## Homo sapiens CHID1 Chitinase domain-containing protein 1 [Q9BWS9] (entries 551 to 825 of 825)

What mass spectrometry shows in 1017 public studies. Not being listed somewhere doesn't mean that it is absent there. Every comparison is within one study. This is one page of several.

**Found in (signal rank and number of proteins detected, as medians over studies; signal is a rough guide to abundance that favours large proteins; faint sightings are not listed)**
* HCT116 cells [#3600 of 7300 (12 studies, middle half 3100 to 4100)]
* HCCLM3 cells [#3200 of 5800 (1 study)]
* skin organoid epidermis [#3600 of 7100 (1 study)]
* fibroblasts (Homo sapiens with Murine respirovirus) [#3600 of 7300 (1 study)]
* brain microvascular endothelial cells [#3100 of 5300 (3 studies, 2600 to 3200)]
* Hs 578T cells [#3200 of 5600 (2 studies, 3100 to 3300)]
* CD4+CCR6+ T cells [#3000 of 5000 (1 study)]
* A549 cells (Homo sapiens with Human adenovirus C serotype 5) [#3200 of 5600 (1 study)]
* trophectoderm-like cells [#4000 of 8600 (1 study)]
* osteosarcoma cells [#3600 of 7100 (1 study)]
* HEL cells [#3200 of 5500 (1 study)]
* A549 cells (Homo sapiens with Severe acute respiratory syndrome coronavirus 2) [#3400 of 6000 (2 studies, 3100 to 3600)]
* frontal cortex [#2800 of 4100 (3 studies, 2100 to 2800)]
* DU145 cells [#3400 of 6000 (1 study)]
* naive T cells [#3200 of 5400 (1 study)]
* bone marrow mesenchymal stem cells [#3300 of 5500 (2 studies, 2600 to 3900)]
* organotypic epidermis [#3600 of 6700 (1 study)]
* colorectal adenoma [#3500 of 6300 (2 studies, 2800 to 4200)]
* EBC-1 cells [#3700 of 7100 (1 study)]
* pluripotent stem cell-derived neurons [#2800 of 4100 (1 study)]
* U251 cells [#3600 of 6600 (2 studies, 3500 to 3800)]
* memory T cells [#3300 of 5500 (1 study)]
* NCI-H292 cells [#3500 of 6000 (1 study)]
* SK-N-BE(2) cells (Homo sapiens with Human alphaherpesvirus 3) [#3400 of 5600 (1 study)]
* NT2-D1 cells [#3200 of 4800 (1 study)]
* RC-K8 cells [#4000 of 7800 (1 study)]
* RKO cells [#3900 of 7100 (4 studies, 3000 to 4600)]
* Huh7 xenograft tumor (Homo sapiens with Mus musculus) [#3000 of 4400 (1 study)]
* 143B cells [#3100 of 4500 (1 study)]
* aortic smooth muscle cells [#3300 of 5300 (1 study)]
* KGN cells [#3100 of 4600 (2 studies, 2800 to 3400)]
* Burkitt lymphoma tumor [#3200 of 4900 (1 study)]
* MelJuSo cells [#3800 of 6700 (1 study)]
* embryoid bodies [#4000 of 7200 (1 study)]
* NIH:OVCAR-3 cells [#3300 of 4900 (1 study)]
* BEAS-2B cells [#3400 of 5200 (2 studies, 1700 to 5000)]
* OCI-Ly1 cells [#4200 of 7900 (1 study)]
* HaCaT cells (Homo sapiens with Human alphaherpesvirus 1) [#3600 of 5800 (1 study)]
* high-grade glioma [#3200 of 4600 (1 study)]
* PNT1A cells [#3500 of 5300 (1 study)]
* U-87 MG cells [#4100 of 7400 (3 studies, 1300 to 4900)]
* GAMG cells [#4100 of 7400 (1 study)]
* DKFZ-BT40 cells [#3600 of 5600 (1 study)]
* colon cancer cells [#3800 of 6100 (1 study)]
* NCI-H929 cells [#4500 of 8500 (1 study)]
* A549-hACE2 cells [#4100 of 6700 (1 study)]
* A549-ACE2 cells [#3800 of 5700 (2 studies, 3600 to 3900)]
* KM12SM cells [#4100 of 6700 (1 study)]
* A549-hACE2 cells (Homo sapiens with Severe acute respiratory syndrome coronavirus 2) [#4100 of 6700 (1 study)]
* pluripotent stem cells [#3800 of 5600 (1 study)]
* A549-ACE2 cells (Homo sapiens with Severe acute respiratory syndrome coronavirus 2) [#3900 of 5700 (2 studies, 3500 to 4200)]
* HEK293 Flp-In cells [#4800 of 8400 (1 study)]
* luminal progenitor cells [#4000 of 5800 (1 study)]
* BT-474 cells [#4700 of 7700 (2 studies, 3800 to 5500)]
* JJN-3 cells [#4900 of 8400 (1 study)]
* NCI-H2030 cells [#4300 of 6200 (1 study)]
* hTERT RPE-1 cells [#5000 of 7800 (2 studies, 4700 to 5300)]
* SNU-C5 cells (Homo sapiens with Escherichia coli) [#5400 of 9100 (1 study)]
* SNU-C5 cells [#5200 of 8000 (1 study)]
* hippocampal graft (Homo sapiens with Mus musculus) [#5200 of 7600 (1 study)]

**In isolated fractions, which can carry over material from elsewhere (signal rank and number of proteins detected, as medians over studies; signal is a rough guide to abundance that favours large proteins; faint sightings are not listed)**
* HEK293T cells, REEP5-positive ER membrane vesicles [#220 of 3700 (1 study)]
* WI-26 fibroblasts, culture medium [#170 of 2000 (1 study)]
* COLO 205 cells, culture medium [#200 of 2200 (1 study)]
* HEK293T cells, SEC61b-positive ER membrane vesicles [#170 of 1700 (1 study)]
* myeloma plasma cells, cell surface [#200 of 2000 (1 study)]
* LN-18 cells, culture medium [#110 of 510 (1 study)]
* LNCaP cells, extracellular vesicles [#330 of 3800 (1 study)]
* iPSC-derived astrocytes, culture medium [#310 of 3100 (1 study)]
* SUIT-2 cells, culture medium [#270 of 1900 (1 study)]
* retinal pigment epithelium, mitochondria-enriched fraction [#410 of 4100 (1 study)]
* metastatic melanoma tissue, extracellular vesicles [#510 of 6000 (1 study)]
* SW480 cells, culture medium [#400 of 3700 (2 studies, 340 to 460)]
* ASC52telo cells, extracellular vesicles [#420 of 3700 (1 study)]
* HCT116 cells, culture medium [#350 of 2400 (2 studies, 320 to 370)]
* cerebral organoids, extracellular vesicles [#260 of 1300 (1 study)]
* seminal plasma, extracellular vesicles [#200 of 720 (1 study)]
* SH-SY5Y cells, cell surface [#360 of 2300 (1 study)]
* Caco-2 cells, culture medium [#350 of 2200 (1 study)]
* PANC-1 cells, culture medium [#300 of 1600 (1 study)]
* L363 cells, cell surface [#420 of 3000 (1 study)]
* adipocytes, culture medium [#320 of 1600 (1 study)]
* H522 cells, culture medium [#300 of 1300 (1 study)]
* K562 cells, mitochondria [#490 of 3100 (1 study)]
* PC-3 cells, extracellular vesicles [#530 of 3600 (1 study)]
* JEG-3 cells, extracellular vesicles (Homo sapiens with Zika virus) [#380 of 1600 (1 study)]
* pancreatic stellate cells, culture medium [#320 of 1100 (1 study)]
* AsPC-1 cells, culture medium [#360 of 1300 (1 study)]
* glioblastoma cells, mitochondria-associated membranes [#920 of 7500 (1 study)]
* plasma cells, cell surface [#630 of 3500 (1 study)]
* JEG-3 cells, extracellular vesicles [#430 of 1600 (1 study)]
* MOLM-13 cells, mitochondria [#500 of 2100 (1 study)]
* K562 cells, mitochondria soluble fraction [#510 of 2200 (1 study)]
* HEK293T cells, culture medium [#440 of 1600 (1 study)]
* THP-1 macrophages, lipid droplets [#450 of 1600 (1 study)]
* MDA-MB-231 cells, culture medium [#580 of 2500 (2 studies, 570 to 590)]
* colorectal cancer organoids, culture medium [#710 of 3700 (1 study)]
* HEK293T cells, microsomes [#950 of 6400 (1 study)]
* PC-3 cells, membranes [#810 of 4600 (1 study)]
* SH-SY5Y cells, extracellular neuromelanin-like granules [#530 of 1900 (1 study)]
* K562 cells, mitochondria insoluble fraction [#630 of 2700 (1 study)]
* MM.1S cells, cell surface [#680 of 2900 (1 study)]
* SH-SY5Y cells, plasma membrane [#850 of 4600 (1 study)]
* RPMI 8226 cells, cell surface [#740 of 3400 (1 study)]
* lung cancer cell lines, culture medium [#830 of 4100 (1 study)]
* Caco-2 cells, membranes [#670 of 2600 (1 study)]
* IMR-5 cells, plasma membrane [#920 of 4500 (1 study)]
* pancreatic cancer cell lines, culture medium [#890 of 4100 (1 study)]
* NLF cells, plasma membrane [#910 of 4300 (1 study)]
* SK-BR-3 cells, membranes [#700 of 2500 (1 study)]
* neuroblastoma xenograft, plasma membrane [#960 of 4500 (1 study)]
* cancer-associated fibroblasts, culture medium [#980 of 4100 (1 study)]
* K562 cells, NP-40-soluble fraction [#1100 of 5400 (1 study)]
* HEK293 cells, nucleoplasm [#1000 of 4000 (1 study)]
* HEK293F cells, microsomes [#990 of 3500 (1 study)]
* liver, microsomes [#1100 of 3800 (1 study)]
* HEK293 cells, mitochondria [#1300 of 5600 (2 studies, 1200 to 1400)]
* SK-N-BE(2)-C cells, plasma membrane [#1300 of 4900 (1 study)]
* colorectal cancer cell lines, culture medium [#1200 of 4100 (1 study)]
* engineered vascular tissue, soluble extract [#1800 of 8100 (1 study)]
* fibroblasts, organelles [#1700 of 6700 (1 study)]
* engineered vascular tissue, ECM-enriched extract (guanidine) [#1900 of 7800 (1 study)]
* A549 cells, early endosomes (Homo sapiens with Influenza A virus) [#1900 of 7400 (1 study)]
* fibroblasts, organelles (Homo sapiens with Murine respirovirus) [#1800 of 6700 (1 study)]

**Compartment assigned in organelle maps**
* endoplasmic reticulum (UniProt gives secreted and lysosome) [MRC-5 cells, fibroblasts, HFFF2 cells, U2OS cells, liver, HEK293 cells, SGBS adipocytes, THP-1 cells, CFBE41o- cells]

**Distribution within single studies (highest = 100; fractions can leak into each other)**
* fractions of HEK293 cells: crude membranes 100, plasma membrane 40, whole 16, cytosol 4
* SK-BR-3 cells 100, HCC1569 cells 88, BT-549 cells 64, MCF7 cells 63, down to HCC70 cells 38
* CAL-51 cells 100, MDA-MB-157 cells 99, MCF7 cells 84, HCC38 cells 71, down to HCC1419 cells 49
* HL-60 cells 100, ME-1 cells 83, MM1 cells 70, Kasumi-1 cells 63, down to SD-1 cells 15
* SK-MEL-3 cells 100, SH-4 cells 82, RPMI-7951 cells 75, A375 cells 54, down to SK-MEL-1 cells 37
* TT cells 100, SU.86.86 cells 39, COR-L24 cells 35, KYSE-270 cells 34
* Caco-2 cells membranes 100, SK-BR-3 cells membranes 82, PNT2 cells membranes 22
* SK-N-AS cells 100, Jurkat cells 91, HEK293T cells 71, CAL-33 cells 28
* HEK293T cells 100, U2OS cells 62, HCT116 cells 53, RPE1 cells 50
* HuH-6 cells 100, HuH-1 cells 91, Hep3B cells 90, HepG2 cells 52, down to Huh7 cells 19
* SK-MEL-147 cells 100, SK-MEL-2 cells 86, K562 cells 70, NCI-H1975 cells 62, down to NCI-H2030 cells 14
* Panc 10.05 cells 100, AsPC-1 cells 73, PANC-1 cells 67, MIA PaCa-2 cells 65, down to HPAC cells 29
* Huh-6 cells 100, HuH-1 cells 92, Hep3B cells 90, HepG2 cells 52, down to Huh7 cells 19
* NCI-H1437 cells culture medium 100, NCI-H23 cells culture medium 31, NCI-H1975 cells culture medium 20
* OVSAHO cells 100, CaOV3 cells 58, SK-OV-3 cells 53, A2780 cells 42, down to JHOC-5 cells 9
* MCF10A cells 100, BT-549 cells 72, MDA-MB-231 cells 38
* fractions of HEK293T cells: REEP5-positive ER membrane vesicles 100, microsomes 17, whole 9
* fractions of HEK293T cells: SEC61b-positive ER membrane vesicles 100, microsomes 20, whole 9
* fractions of MDA-MB-231 cells: motile vesicles 100, large extracellular vesicles 57, blebbisomes 42, small extracellular vesicles 28

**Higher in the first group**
* human 1BR3-hTERT immortalized fibroblasts | 6 Gy irradiation (48 h) vs untreated, in PBRM1 knockout cells | 1.5× (n=2)
* human 22Rv1 prostate cancer cells | PeS-9 (4 µM, 48 h) vs DMSO vehicle | 1.7× (n=3)
* extracellular vesicles isolated from human amniotic fluid | term vs second trimester gestation | 2× (n=6)
* human ASC/TERT1 adipose-derived mesenchymal stem cells carrying an empty vector | osteogenic induction for 14 days vs growth medium (day 0), mock control cells | 1.6× (n=3)
* engineered cardiac microtissues from human embryonic stem cell-derived cardiomyocytes and fibroblasts | hESC-macrophage engraftment vs no macrophages, day 3 | 1.6× (n=7)
* newly synthesized secreted proteins in culture medium of patient-derived colon organoids | microsatellite stable colorectal cancer vs healthy colon | 5.3× (n=3)
* 10-week cortical organoids differentiated from human induced pluripotent stem cells vs human induced pluripotent stem cells (UCLiOO017-A-1 line) | cortical organoids (BrainPhys medium) vs undifferentiated iPSCs | 2.1× (n=3)
* human neocortex-derived neuroepithelial stem cell cultures | 30 days of differentiation vs undifferentiated stem cells | 2.2× (n=3)
* human neocortex-derived neuroepithelial stem cell cultures | 60 days of differentiation vs undifferentiated stem cells | 3.2× (n=3)
* human neocortex-derived neuroepithelial stem cell cultures | 90 days of differentiation vs undifferentiated stem cells | 1.6× (n=3)
* embryoid bodies differentiated from human HS980 embryonic stem cells vs human HS980 embryonic stem cells | embryoid body differentiation vs undifferentiated stem cells | 1.4× (n=3)
* patient-derived GNS166 glioma stem cells cultured as adherent neural stem cell cultures | 5 µM FRB44 vs untreated | 1.5× (n=4)
* patient-derived GNS166 glioma stem cells cultured as adherent neural stem cell cultures | 5 µM FRB56 vs untreated | 1.6× (n=4)
* human HEK293 cells | MRPS27 knockout vs wild type | 1.6× (n=4)
* human HEK293T cells | chronic heat stress 39 °C for 4 days vs 37 °C, wild type | 1.6× (n=3)
* human HEK293T cells | chronic heat stress 39 °C for 4 days vs 37 °C, Hsp90α knockout | 1.7× (n=3)
* human HEK293T cells | MG132 vs DMSO in cysteine-free medium | 2.1× (n=4)
* human HEK293T cells | MLN4924 vs DMSO in cysteine-free medium | 2.1× (n=4)
* H9 human embryonic stem cells differentiating into induced neurons by NGN2 induction | day 12 vs day 0 of neuronal differentiation | 1.4× (n=2)
* day-12 induced neurons derived from human H9 embryonic stem cells | FAM134A/B/C, TEX264 and CCPG1 quintuple knockout vs wild type | 1.3× (n=3)
* infrarenal abdominal aorta tissue from human adults | aneurysm tissue without thrombus vs control aorta | 2.5× (n=5)
* human iPSC-derived cardiomyocytes | day 60 vs day 5 of maturation, wild type | 2.5× (n=3)
* human induced pluripotent stem cells differentiated into keratinocytes in culture | day 17 of differentiation vs day 0 | 1.8× (n=5)
* human KOLF2.1J iPSCs differentiated into neurons in culture | day 14 of neuronal differentiation vs undifferentiated iPSCs | 1.6× (n=5)
* human Ff-I01 iPSCs differentiated into hepatocyte-like cells in 2D culture | day 9 of differentiation vs day 0 iPSCs | 1.4× (n=3)
* human Ff-I01 iPSCs differentiated into hepatocyte-like cells in 2D culture | day 11 of differentiation vs day 0 iPSCs | 1.7× (n=3)
* human Ff-I01 iPSCs differentiated into hepatocyte-like cells in 2D culture | day 13 of differentiation vs day 0 iPSCs | 2.3× (n=3)
* human K562 chronic myeloid leukemia cells and their imatinib-resistant derivative ImR | imatinib-resistant ImR vs parental K562, both drug-free | 1.5× (n=4)
* immortalized human KM155C25 skeletal muscle satellite cells | differentiation day 2 (48 h) vs proliferating myoblasts (day -1) | 1.3× (n=3)
* immortalized human KM155C25 skeletal muscle satellite cells | differentiation day 3 (72 h) vs proliferating myoblasts (day -1) | 1.5× (n=3)
* immortalized human KM155C25 skeletal muscle satellite cells | differentiation day 4 (96 h) vs proliferating myoblasts (day -1) | 1.8× (n=3)
* human LNCaP prostate cancer cells vs human RWPE-1 benign prostate epithelial cells | LNCaP prostate cancer cells vs benign RWPE-1 cells, both in MEM | 1.9× (n=3)
* human LNCaP cells | compound T (48 h) vs DMSO | 1.6× (n=3)
* conditioned medium of human LX-2 hepatic stellate cell line | TGF-β1 vs untreated | 1.6× (n=4)
* human MCF-7 breast cancer cells FACS-sorted from 3D spheroids | co-culture with neural progenitor cells vs spheroids alone | 2.3× (n=4)
* human MCF7 breast cancer cells | tamoxifen-resistant (TAMR) vs parental, both serum-starved and unstimulated | 1.7× (n=3)
* human MDA-MB-231 breast cancer cells | NEDD4 siRNA knockdown vs control siRNA | 1.3× (n=3)
* human MDA-MB-231 breast cancer cells | palbociclib (7 days) vs DMSO, in serum-containing medium | 1.4× (n=2)
* human MDA-MB-231 breast cancer cells | palbociclib (7 days) vs DMSO, serum-free medium for the last 24 h | 1.6× (n=3)
* human primary myoblasts from quadriceps muscle | Zika virus Pf13 (48 h) vs mock-infected | quantified only in Pf13 48 h (n=3)
* conditioned medium of immortalized Duchenne muscular dystrophy human myotubes | TGFb1 (20 ng/ml, 5 h) vs untreated, both with control siRNA | 3.9× (n=3)
* human OCI-Ly18 diffuse large B cell lymphoma cells | DOT1L inhibitor plus EZH2 inhibitor vs DMSO | 1.6× (n=4)
* human PANC-1 pancreatic cancer cells | PRLX-93936 (500 nM, 10 h) vs DMSO | 1.9× (n=3)
* human PaTu-8902 pancreatic cancer cells | 500 nM brequinar (7 days) vs DMSO | 1.5× (n=3)
* human PC3 cells | compound T (48 h) vs DMSO | 1.7× (n=3)
* conditioned medium of placenta-derived mesenchymal stromal cells from human donors | IL-1β priming vs unprimed | 1.6× (n=3)
* human ReNcell neural stem cells differentiated into neurons | day 3 vs day 0 of neuronal induction, 2D culture | 1.4× (n=2)
* human ReNcell neural stem cells differentiated into neurons | day 8 vs day 0 of neuronal induction, 2D culture | 1.9× (n=2)
* human ReNcell neural stem cells differentiated into neurons | day 18 vs day 0 of neuronal induction, 2D culture | 2× (n=2)
* human ReNcell neural stem cells differentiated into neurons | day 3 vs day 0 of neuronal induction, 3D culture | 1.5× (n=2); this study has 2 more such comparisons
* human SH-SY5Y neuroblastoma cells | retinoic acid (7 days) vs vehicle | 1.7× (n=3)
* human SH-SY5Y neuroblastoma cells | FT671 vs DMSO, undifferentiated | 2.1× (n=3)
* human SH-SY5Y neuroblastoma cells | retinoic acid in 10% FBS for 6 days vs undifferentiated | 2.2× (n=3)
* human SH-SY5Y neuroblastoma cells | retinoic acid then retinoic acid plus TPA in 10% FBS for 6 days vs undifferentiated | 1.9× (n=3)
* human SH-SY5Y neuroblastoma cells | retinoic acid in 3% FBS for 6 days vs undifferentiated | 1.8× (n=3)
* human SH-SY5Y neuroblastoma cells | retinoic acid then retinoic acid plus TPA in 3% FBS for 6 days vs undifferentiated | 1.6× (n=3)
* human SH-SY5Y neuroblastoma cells | differentiation for 10 days vs undifferentiated, wild type | 2.6× (n=3)
* patient-derived SU-DIPGXIII diffuse midline glioma cells | FB23-2 (8 µM, 24 h) vs DMSO | quantified only in FB23-2 (n=3)
* human THP-1 cells | Semliki Forest virus infection vs mock | 2.2× (n=4)

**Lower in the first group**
* human A1847 ovarian cancer cells | thalidomide-degrader-resistant vs parental | 1.7× (n=4)
* primary human brain astrocytes cultured from healthy cortical tissue | SARS-CoV-2 infection vs mock | 1.3× (n=3)
* primary B cells isolated from human peripheral blood and cultured | EBV infection (4 days) vs uninfected | 1.4× (n=3)
* chromatin fraction of human BLaER1 cells | 24 h after induction vs uninduced, both DMSO vehicle | 2.2× (n=3)
* conditioned medium of human DiFi colorectal cancer cells | 3D bioreactor vs 2D plate culture, supermeres | quantified only in Supermere 2D (n=3)
* microdissected parenchymal regions of pancreas from pancreatic ductal adenocarcinoma patients | neoplastic parenchyma vs histologically healthy acinar parenchyma | 4.9× (n=9)
* laser-microdissected epithelial cells from human fallopian tube lesions and high-grade serous carcinoma | invasive carcinoma vs FOXJ1-negative epithelium | 1.8× (n=6)
* human HCT116 cells with auxin-inducible degron-tagged UPF1 | auxin-induced UPF1 depletion (24 h) vs DMSO | 1.6× (n=4)
* human HEK293T cells | 0.2 mM CoCl2 (24 h) vs untreated | 1.6× (n=3)
* human HFFF-TERT telomerase-immortalised foreskin fibroblasts | MVA infection with cytosine arabinoside (18 h) vs mock-infected | 1.4× (n=2)
* human HT-1080 fibrosarcoma cells | elesclomol with CuCl2 vs vehicle (DMSO) | 1.3× (n=3)
* human HT-1080 cells | PSTK knockout vs wild type | 3× (n=5)
* human HT-1080 cells | PSTK knockout vs wild type, both treated with BSO | 2.2× (n=5)
* human HT-29 colorectal adenocarcinoma cells | 25 µM mitragynine (24 h) vs DMSO vehicle | 2.2× (n=5)
* human HT-29 colorectal adenocarcinoma cells | 50 µM mitragynine (24 h) vs DMSO vehicle | 2× (n=5)
* human Huh7.5 hepatoma cells transduced with lentivirus | Zika virus infection vs mock, in empty-vector control cells | 2.7× (n=4)
* human Huh7.5 hepatoma cells transduced with lentivirus | dengue virus 2 infection vs mock, in empty-vector control cells | 6.1× (n=5)
* induced hepatocytes differentiated from human iPSCs in culture vs human induced pluripotent stem cells | induced hepatocytes vs iPSCs, both control | 2.2× (n=5)
* H9 human embryonic stem cells differentiating into induced neurons by NGN2 induction | day 2 vs day 0 of neuronal differentiation | 1.4× (n=2)
* human K029A melanoma cells | chronic BRAF-inhibitor resistant vs parental, both DMSO-treated | 1.8× (n=3)
* human K562 leukemia cells | CDS2 knockout vs control sgRNA | 1.6× (n=4)
* liver tissue from patients with hepatocellular carcinoma | hepatocellular carcinoma tumor vs adjacent non-tumor tissue | 1.6× (n=124)
* human MCF10A cells | TGF-β1 (10 days) vs untreated | 1.4× (n=2)
* human MCF-7 breast cancer cells | 3T3-L1A-derived extracellular vesicles (2 µg/ml, 48 h) vs untreated | 2× (n=9)
* human MDA-MB-231 breast cancer cells vs human MCF-10A breast epithelial cells | MDA-MB-231 triple-negative breast cancer cells vs non-tumorigenic MCF-10A cells | 2.4× (n=9)
* in vitro polarized macrophages derived from blood monocytes of healthy donors | M1 polarization (LPS + IFN-gamma) vs M2 polarization (IL-4 + IL-13) | 2.1× (n=3)
* monocyte-derived myeloid cells from healthy human blood donors | CAF-induced MDSC vs immature dendritic cells | 2.4× (n=3)
* primary human myotubes differentiated in culture from skeletal muscle myoblasts in serum-free medium | day 10 vs day 1 of differentiation, with IGF1 | 1.6× (n=4)
* formalin-fixed paraffin-embedded pancreas tissue from people | acinar cell carcinoma vs normal | 3.6× (n=9)
* formalin-fixed paraffin-embedded pancreas tissue from people | pancreatoblastoma vs normal | 8.4× (n=9)
* formalin-fixed paraffin-embedded pancreas tissue from people | pancreatic ductal adenocarcinoma vs normal | 10× (n=9)
* formalin-fixed paraffin-embedded pancreas tissue from people | pancreatoblastoma vs acinar cell carcinoma | 2.5× (n=10)
* laser-microdissected cells from formalin-fixed prostate tissue of a patient with signet ring cell carcinoma | signet ring carcinoma cells vs non-cancerous epithelial cells | 1.8× (n=3)
* human induced pluripotent stem cell-derived retinal pigment epithelium monolayers | 48 h after enzymatic dissociation vs undissociated monolayer | 1.4× (n=3)
* human RPE1 cells arrested in G1 with palbociclib | enlarged cells vs contact-inhibited cells, both in palbociclib for 6 days | 1.8× (n=3)
* human SH-SY5Y neuroblastoma cells | differentiated vs undifferentiated, wild type | 1.6× (n=3)
* human SK-MEL-2 melanoma cells | CDS2 knockout vs control sgRNA | 1.5× (n=4)
* sonicate fluid from arthroplasty components removed at revision surgery from people | periprosthetic joint infection vs non-infectious arthroplasty failure | 1.9× (n=24)
* human U-2 OS osteosarcoma cells | 32 °C vs 37 °C in non-silencing control cells | 1.8× (n=4)
* human U-2 OS osteosarcoma cells | 32 °C vs 37 °C in CPSF6 knockdown cells | 1.5× (n=4)
* tissue-engineered human veins | reconditioning with whole blood vs decellularized | 1.5× (n=15)

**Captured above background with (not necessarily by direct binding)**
* anti-HA pull-downs of ER-enriched post-mitochondrial fractions from human A549 cells | calnexin-HA pull-down vs untagged-cell pull-down, mock-infected | quantified only in CNX-HA mock (n=6)
* human cerebrospinal fluid peptides in the flow-through of mixed-mode anion exchange glycopeptide enrichment | nanoparticle set A enrichment vs no nanoparticles | 8.2× (n=2)
* human cerebrospinal fluid peptides in the flow-through of mixed-mode anion exchange glycopeptide enrichment | nanoparticle set B enrichment vs no nanoparticles | 4.4× (n=2)
* anti-FLAG pull-downs from human cells expressing FLAG-tagged constructs | RP11-433J24.5 microprotein pull-down vs FLAG control | 2.7× (n=3)
* co-immunoprecipitates from transfected human cells | IL-23alpha co-IP vs empty vector, both UV-irradiated | quantified only in IL-23alpha wt UV (n=3)
* streptavidin pull-downs from human cultured cells expressing BirA*-Flag fusions | PHB2-BirA*-Flag pull-down vs BirA*-Flag alone | 3.8× (n=3)
* anti-myc pull-downs from human HEK293T cells | EMC1-myc (Bpa variants) pull-down vs empty vector control | 3.5× (n=4)
* StcE E447D mucin pull-downs from human K562 leukemia cell lysate vs human K562 leukemia cell lysate | StcE E447D pull-down vs unenriched lysate | 8.4× (n=3)

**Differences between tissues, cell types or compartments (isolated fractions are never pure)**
* Homo sapiens | blood outgrowth endothelial cells vs umbilical vein endothelial cells, both untreated | 1.5× higher (n=3)
* extracellular vesicles isolated by density gradient from postmortem brain tissue of individuals with Alzheimer's disease | density fraction 4 (endo-lysosomal-enriched EVs) vs fraction 1 (plasma membrane-enriched EVs) | 3.5× higher (n=8)
* extracellular vesicles isolated by density gradient from postmortem brain tissue of individuals with Alzheimer's disease | density fraction 7 (mitochondria-enriched EVs) vs fraction 4 (endo-lysosomal-enriched EVs) | 1.9× higher (n=8)
* extracellular vesicles isolated by density gradient from postmortem brain tissue of individuals with Alzheimer's disease | density fraction 8 vs fraction 1 | 1.8× higher (n=5)
* archival FFPE triple-negative breast cancer tissue, laser-microdissected cellular neighborhoods | immune-enriched vs tumor-enriched cellular neighborhood | 2.1× higher (n=4)
* Homo sapiens culture medium | CAF secretome vs colorectal cancer cell secretome | 1.3× higher (n=9)
* Homo sapiens CD4+ T cells | nucleus vs cytosol, resting cells | 3.2× higher (n=3)
* Homo sapiens CD4+ T cells | membrane/organelle fraction vs cytosol, resting cells | 2.9× higher (n=3)
* cortical brain tissue of healthy adult humans | isolated cerebral vessels vs bulk cortical tissue | 2× higher (n=4)
* Homo sapiens cerebrospinal fluid | extracellular vesicles vs input CSF | 2.8× higher (n=2, technical repeats)
* conditioned medium of human DiFi colorectal cancer cells | supermeres vs extracellular vesicle pellet, 2D culture | 8.1× higher (n=3)
* Homo sapiens | fibroblasts vs iPSCs | 1.7× higher (n=3)
* Homo sapiens | immortalized HCMEC/D3 cells vs primary HBMVEC | 1.6× lower (n=3)
* Homo sapiens HEK293F cells | nuclear fraction vs cytoplasmic fraction | 3.1× lower (n=4)
* human HEK293T cells expressing cleavable epitope-tagged REEP5 | microsomes vs cell lysate | 1.8× higher (n=3)
* human HEK293T cells expressing cleavable epitope-tagged SEC61b | microsomes vs cell lysate | 2.1× higher (n=3)
* Homo sapiens | KURAMOCHI vs OVSAHO cells | 4× lower (n=6)
* Homo sapiens | KURAMOCHI vs CAOV3 cells | 2.5× lower (n=6)
* extracellular vesicles from human MDA-MB-231 breast cancer cells | MoVes vs small EVs | 3.7× higher (n=3)
* human neural stem cells | nucleus vs whole cell input | 1.7× higher (n=4)
* human neural stem cells | nucleus vs cytosol | 1.8× higher (n=4)
* Homo sapiens | ductal organoids vs exocrine tissue | 6.7× lower (n=2)
* Homo sapiens | islets vs exocrine tissue, non-pregnant | 2.5× lower (n=6)
* Homo sapiens | skull vs pelvis | 1.6× lower (n=15)